## Uncharacterized protein (TJP2) in Sus scrofa

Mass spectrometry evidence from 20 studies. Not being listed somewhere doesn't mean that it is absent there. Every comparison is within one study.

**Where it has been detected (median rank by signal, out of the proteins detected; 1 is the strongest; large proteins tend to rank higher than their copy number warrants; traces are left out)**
- anterior pituitary cells	rank 300 of 6400 (1 study)
- IPEC-J2 cells (Sus scrofa with Salmonella enterica)	rank 240 of 2100 (1 study)
- IPEC-J2 cells	rank 240 of 2000 (1 study)
- endometrium	rank 410 of 5100 (1 study)
- pancreatic ductal organoids	rank 840 of 8300 (1 study)
- bladder urothelium	rank 310 of 490 (1 study)
- stomach pylorus	rank 790 of 3000 (1 study)
- duodenum	rank 850 of 3500 (1 study)
- lung	rank 1000 of 4200 (2 studies, 850 to 1200)
- jejunum	rank 960 of 3500 (1 study)
- stomach fundus	rank 810 of 2400 (1 study)
- kidney	rank 990 of 3300 (1 study)
- ileum	rank 1100 of 3300 (1 study)
- glomerulus	rank 750 of 1400 (1 study)
- cecum	rank 1300 of 3500 (1 study)
- lung	rank 1500 of 4600 (1 study)
- lung upper lobe	rank 1200 of 2900 (1 study)
- lung lower lobe	rank 1200 of 3200 (1 study)
- proximal colon	rank 1400 of 3500 (1 study)
- pancreas	rank 2000 of 6500 (2 studies)
- caudate nucleus	rank 1900 of 5100 (1 study)
- liver	rank 2000 of 5600 (1 study)
- distal colon	rank 1600 of 3200 (1 study)
- cerebral cortex	rank 2700 of 4600 (1 study)
- granulosa cells	rank 2800 of 4300 (1 study)
- left ventricle	rank 3200 of 5000 (1 study)
- pituitary gland	rank 3700 of 6400 (1 study)
- right ventricle	rank 3400 of 5000 (1 study)

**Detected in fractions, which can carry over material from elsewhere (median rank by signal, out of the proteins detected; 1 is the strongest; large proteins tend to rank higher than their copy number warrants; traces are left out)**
- gastric parietal cells, stimulation-associated vesicles	rank 340 of 2400 (1 study)